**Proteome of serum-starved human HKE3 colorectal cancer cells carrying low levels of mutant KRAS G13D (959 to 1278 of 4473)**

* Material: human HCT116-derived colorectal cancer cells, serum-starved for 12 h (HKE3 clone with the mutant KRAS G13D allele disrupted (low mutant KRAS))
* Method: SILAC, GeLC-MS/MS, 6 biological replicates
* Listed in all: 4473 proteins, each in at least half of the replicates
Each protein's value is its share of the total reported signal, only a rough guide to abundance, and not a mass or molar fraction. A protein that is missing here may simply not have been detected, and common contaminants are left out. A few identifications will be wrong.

| symbol | accession | amount (ppm) |
| --- | --- | --- |
| XPO5 | Q9HAV4 | 120 |
| PRPF40A | O75400 | 120 |
| NUMA1 | Q14980 | 120 |
| STAT3 | P40763 | 120 |
| ARPC3 | O15145 | 120 |
| DDX17 | Q92841 | 120 |
| GLRX3 | O76003 | 120 |
| NDUFS1 | P28331 | 120 |
| MLEC | Q14165 | 120 |
| MYO1B | O43795 | 120 |
| CA2 | P00918 | 120 |
| SMC4 | Q9NTJ3 | 120 |
| COLGALT1 | Q8NBJ5 | 120 |
| PFAS | O15067 | 120 |
| AKR1B1 | P15121 | 120 |
| DNMT1 | P26358 | 120 |
| SEC23B | Q15437 | 120 |
| BAG2 | O95816 | 120 |
| CDCP1 | Q9H5V8 | 120 |
| TUBB2A | Q13885 | 120 |
| ADIRF | Q15847 | 120 |
| PRKAR1A | P10644 | 120 |
| RTCB | Q9Y3I0 | 120 |
| RAB1B | Q9H0U4 | 120 |
| CALD1 | Q05682 | 120 |
| NIBAN2 | Q96TA1 | 120 |
| RTRAF | Q9Y224 | 120 |
| GRB2 | P62993 | 120 |
| PTK7 | Q13308 | 120 |
| BUB3 | O43684 | 120 |
| SAE1 | Q9UBE0 | 120 |
| NAXE | Q8NCW5 | 120 |
| EVPL | Q92817 | 120 |
| PARP4 | Q9UKK3 | 120 |
| ME2 | P23368 | 120 |
| SMU1 | Q2TAY7 | 120 |
| PYCR2 | Q96C36 | 120 |
| RFC4 | P35249 | 120 |
| SPCS2 | Q15005 | 120 |
| UBQLN1 | Q9UMX0 | 120 |
| HDAC1 | Q13547 | 120 |
| EML2 | O95834 | 120 |
| ENO2 | P09104 | 120 |
| INTS1 | Q8N201 | 120 |
| ALDH2 | P05091 | 120 |
| DYNLRB1/DYNLRB2 | Q9NP97 | 120 |
| SLC25A1 | P53007 | 120 |
| ALDH3A2 | P51648 | 120 |
| USHBP1 | Q8N6Y0 | 120 |
| DNAJA2 | O60884 | 120 |
| SYMPK | Q92797 | 120 |
| GET3 | O43681 | 120 |
| AIMP2 | Q13155 | 120 |
| NANS | Q9NR45 | 110 |
| MATR3 | P43243 | 110 |
| UBA2 | Q9UBT2 | 110 |
| ESYT2 | A0FGR8 | 110 |
| SRP9 | P49458 | 110 |
| ACP1 | P24666 | 110 |
| ATP6V1B2 | P21281 | 110 |
| NMT1 | P30419 | 110 |
| PPA2 | Q9H2U2 | 110 |
| GALE | Q14376 | 110 |
| PLS1 | Q14651 | 110 |
| GAPVD1 | Q14C86 | 110 |
| EHD1 | Q9H4M9 | 110 |
| GGCT | O75223 | 110 |
| DNAJC7 | Q99615 | 110 |
| HMGB3 | O15347 | 110 |
| EIF3J | O75822 | 110 |
| PPP1R12A | O14974 | 110 |
| HPCAL1/HPCA | P37235 | 110 |
| GORASP2 | Q9H8Y8 | 110 |
| PTPN1 | P18031 | 110 |
| ATXN2L | Q8WWM7 | 110 |
| GCLC | P48506 | 110 |
| YBX1 | P67809 | 110 |
| DNAJB11 | Q9UBS4 | 110 |
| EIF4A2 | Q14240 | 110 |
| CLTA | P09496 | 110 |
| RPL34 | P49207 | 110 |
| SNRPE | P62304 | 110 |
| STT3A | P46977 | 110 |
| PGP | A6NDG6 | 110 |
| UQCRFS1 | P47985 | 110 |
| LSM4 | Q9Y4Z0 | 110 |
| VASP | P50552 | 110 |
| ECHS1 | P30084 | 110 |
| RPS6 | P62753 | 110 |
| TBCD | Q9BTW9 | 110 |
| ATP2B1 | P20020 | 110 |
| RPA3 | P35244 | 110 |
| DHCR24 | Q15392 | 110 |
| PCYT2 | Q99447 | 110 |
| BPNT1 | O95861 | 110 |
| TOMM34 | Q15785 | 110 |
| TMEM33 | P57088 | 110 |
| PNPO | Q9NVS9 | 110 |
| CAPZA2 | P47755 | 110 |
| CLIP1 | P30622 | 110 |
| CLPX | O76031 | 110 |
| EIF4E | P06730 | 110 |
| LIN7C | Q9NUP9 | 110 |
| RPL28 | P46779 | 110 |
| RBBP7 | Q16576 | 110 |
| FXR1 | P51114 | 110 |
| BZW2 | Q9Y6E2 | 110 |
| SART3 | Q15020 | 110 |
| AP2B1 | P63010 | 110 |
| NUP155 | O75694 | 110 |
| DYNLL2 | Q96FJ2 | 110 |
| DNAJC8 | O75937 | 110 |
| LSS | P48449 | 110 |
| ALYREF | Q86V81 | 110 |
| STAT1 | P42224 | 110 |
| CDH3 | P22223 | 110 |
| SGTA | O43765 | 100 |
| YKT6 | O15498 | 100 |
| SRRM1 | Q8IYB3 | 100 |
| PDLIM1 | O00151 | 100 |
| PCNP | Q8WW12 | 100 |
| U2AF2 | P26368 | 100 |
| LRPAP1 | P30533 | 100 |
| CUL1 | Q13616 | 100 |
| ILF3 | Q12906 | 100 |
| ATL3 | Q6DD88 | 100 |
| THRAP3 | Q9Y2W1 | 100 |
| RBM26 | Q5T8P6 | 100 |
| DYNC1I2 | Q13409 | 100 |
| TMX1 | Q9H3N1 | 100 |
| VPS29 | Q9UBQ0 | 100 |
| PDCD10 | Q9BUL8 | 100 |
| ACOT13 | Q9NPJ3 | 100 |
| EDC4 | Q6P2E9 | 100 |
| SEC24C | P53992 | 100 |
| LIMA1 | Q9UHB6 | 100 |
| NUP205 | Q92621 | 100 |
| ACO1 | P21399 | 100 |
| DECR1 | Q16698 | 100 |
| AIP | O00170 | 100 |
| SSR1 | P43307 | 99 |
| EWSR1 | Q01844 | 99 |
| ARHGEF1 | Q92888 | 99 |
| RDH11 | Q8TC12 | 99 |
| LUC7L2 | Q9Y383 | 99 |
| PDHA1 | P08559 | 99 |
| DIPK1A | Q5T7M9 | 99 |
| UQCR10 | Q9UDW1 | 99 |
| RAB8A | P61006 | 99 |
| ARPC5L | Q9BPX5 | 99 |
| MTCH2 | Q9Y6C9 | 98 |
| ACSS2 | Q9NR19 | 98 |
| ITPA | Q9BY32 | 98 |
| COPS6 | Q7L5N1 | 98 |
| CNN3 | Q15417 | 98 |
| SRM | P19623 | 97 |
| NOP58 | Q9Y2X3 | 97 |
| CDV3 | Q9UKY7 | 97 |
| RNF40 | O75150 | 97 |
| ADK | P55263 | 97 |
| ABHD11 | Q8NFV4 | 97 |
| ADSS2 | P30520 | 96 |
| STK24 | Q9Y6E0 | 96 |
| HCFC1 | P51610 | 96 |
| IK | Q13123 | 96 |
| ASL | P04424 | 96 |
| NIPSNAP1 | Q9BPW8 | 96 |
| COX7A2 | P14406 | 96 |
| RPS13 | P62277 | 96 |
| FAR1 | Q8WVX9 | 95 |
| EIF1AX/EIF1AY | P47813 | 95 |
| COPZ1 | P61923 | 95 |
| FDXR | P22570 | 95 |
| ARF6 | P62330 | 94 |
| UQCRB | P14927 | 94 |
| KPNA2 | P52292 | 93 |
| NCBP1 | Q09161 | 93 |
| SHMT1 | P34896 | 93 |
| ZMPSTE24 | O75844 | 93 |
| PPCS | Q9HAB8 | 92 |
| TPM2 | P07951 | 92 |
| COPS2 | P61201 | 92 |
| KLC1 | Q07866 | 92 |
| MESD | Q14696 | 92 |
| ERP44 | Q9BS26 | 92 |
| PPIH | O43447 | 92 |
| MAGEB2 | O15479 | 92 |
| CAVIN1 | Q6NZI2 | 92 |
| DYNC1LI1 | Q9Y6G9 | 92 |
| BAG6 | P46379 | 91 |
| PACSIN2 | Q9UNF0 | 91 |
| PTGR1 | Q14914 | 91 |
| FANCI | Q9NVI1 | 91 |
| TRIP10 | Q15642 | 90 |
| H1-2/H1-3 | P16403 | 90 |
| BLVRA | P53004 | 90 |
| MGST1 | P10620 | 89 |
| CUL3 | Q13618 | 89 |
| PABPC4 | Q13310 | 88 |
| MAP2K1 | Q02750 | 88 |
| TRMT112 | Q9UI30 | 88 |
| DRG1 | Q9Y295 | 88 |
| SCFD1 | Q8WVM8 | 88 |
| SEC61A1 | P61619 | 88 |
| COQ6 | Q9Y2Z9 | 87 |
| CD2AP | Q9Y5K6 | 87 |
| FDFT1 | P37268 | 87 |
| TIMM44 | O43615 | 87 |
| EML4 | Q9HC35 | 87 |
| PDP1 | Q9P0J1 | 87 |
| HNRNPF | P52597 | 87 |
| TCOF1 | Q13428 | 87 |
| RPL8 | P62917 | 87 |
| CD109 | Q6YHK3 | 87 |
| SNRPF | P62306 | 87 |
| IPO4 | Q8TEX9 | 86 |
| SYNGR2 | O43760 | 86 |
| IDH3B | O43837 | 86 |
| CRYZ | Q08257 | 86 |
| ABRACL | Q9P1F3 | 86 |
| BTF3L4 | Q96K17 | 85 |
| NLN | Q9BYT8 | 85 |
| PPME1 | Q9Y570 | 85 |
| HMOX2 | P30519 | 85 |
| ECH1 | Q13011 | 84 |
| LZTFL1 | Q9NQ48 | 84 |
| NIN | Q8N4C6 | 84 |
| PIN1 | Q13526 | 84 |
| ARHGAP18 | Q8N392 | 84 |
| LMAN1 | P49257 | 84 |
| SGPL1 | O95470 | 83 |
| DHFR | P00374 | 83 |
| AP3S1 | Q92572 | 83 |
| ADSL | P30566 | 83 |
| ACADM | P11310 | 83 |
| TBL3 | Q12788 | 83 |
| CIAPIN1 | Q6FI81 | 83 |
| EGFR | P00533 | 83 |
| RPL14 | P50914 | 83 |
| HYPK | Q9NX55 | 83 |
| ATP5F1D | P30049 | 83 |
| RNF20 | Q5VTR2 | 83 |
| DNPEP | Q9ULA0 | 83 |
| CPNE1 | Q99829 | 83 |
| GNB2/GNB4 | P62879 | 83 |
| NOSIP | Q9Y314 | 82 |
| GOLGA3 | Q08378 | 82 |
| NIT2 | Q9NQR4 | 82 |
| VTA1 | Q9NP79 | 82 |
| DIABLO | Q9NR28 | 82 |
| WDR3 | Q9UNX4 | 82 |
| NDUFA2 | O43678 | 82 |
| EMD | P50402 | 82 |
| NDUFS3 | O75489 | 81 |
| UQCRFS1P1 | P0C7P4 | 81 |
| ZNF207 | O43670 | 80 |
| MYO1E | Q12965 | 80 |
| NAA25 | Q14CX7 | 80 |
| NAPRT | Q6XQN6 | 80 |
| PNPT1 | Q8TCS8 | 80 |
| ABCF1 | Q8NE71 | 80 |
| SUCLG2 | Q96I99 | 80 |
| PGRMC2 | O15173 | 79 |
| RAP1GDS1 | P52306 | 79 |
| SRP68 | Q9UHB9 | 79 |
| TCF25 | Q9BQ70 | 79 |
| CAV1 | Q03135 | 79 |
| TARDBP | Q13148 | 79 |
| PHPT1 | Q9NRX4 | 79 |
| IMPA1 | P29218 | 79 |
| EIF2A | Q9BY44 | 78 |
| NT5C2 | P49902 | 78 |
| REEP6 | Q96HR9 | 78 |
| RPA2 | P15927 | 77 |
| BYSL | Q13895 | 77 |
| CHP1 | Q99653 | 77 |
| ELAC2 | Q9BQ52 | 77 |
| MAL2 | Q969L2 | 77 |
| CRKL | P46109 | 77 |
| TYMP | P19971 | 76 |
| SNRPG/SNRPGP15 | P62308 | 76 |
| DNAJC3 | Q13217 | 76 |
| SMARCA4 | P51532 | 76 |
| COPS5 | Q92905 | 76 |
| HMGN2 | P05204 | 76 |
| GNAI3 | P08754 | 76 |
| WDR36 | Q8NI36 | 76 |
| SNX3 | O60493 | 76 |
| SRSF1 | Q07955 | 76 |
| SMARCA5 | O60264 | 75 |
| CRK | P46108 | 75 |
| TSG101 | Q99816 | 75 |
| HK1 | P19367 | 75 |
| ETHE1 | O95571 | 75 |
| PLOD1 | Q02809 | 75 |
| CSRP1 | P21291 | 75 |
| GOLGA4 | Q13439 | 75 |
| SH3GL1 | Q99961 | 75 |
| TNPO3 | Q9Y5L0 | 74 |
| DUT | P33316 | 74 |
| HK2 | P52789 | 74 |
| HNRNPA0 | Q13151 | 74 |
| TAX1BP3 | O14907 | 74 |
| GMPR2 | Q9P2T1 | 74 |
| PDXK | O00764 | 74 |
| VMA21 | Q3ZAQ7 | 73 |
| EXOSC7 | Q15024 | 73 |
| NME3 | Q13232 | 73 |
| PEPD | P12955 | 73 |
| NFKB2 | Q00653 | 73 |
| SNX6 | Q9UNH7 | 73 |
| SF3A2 | Q15428 | 73 |
| NCLN | Q969V3 | 73 |
| GFUS | Q13630 | 73 |
| CALB2 | P22676 | 72 |
| DHX29 | Q7Z478 | 72 |
| ARHGAP1 | Q07960 | 72 |
| TMED2 | Q15363 | 72 |
| RPL19 | P84098 | 72 |
| PSMG3 | Q9BT73 | 72 |